# PF3D7_1209400, Probable cytosolic iron-sulfur protein assembly protein CIAO1 homolog, Plasmodium falciparum

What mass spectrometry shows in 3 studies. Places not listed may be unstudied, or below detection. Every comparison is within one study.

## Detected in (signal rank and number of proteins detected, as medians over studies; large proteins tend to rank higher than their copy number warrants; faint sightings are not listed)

  cultured cells; #1300 of 3800 (2 studies, 1100 to 1600)
  asexual blood stage (Plasmodium falciparum with Homo sapiens); #1900 of 5900 (1 study)
  gametocytes; #1900 of 4300 (1 study)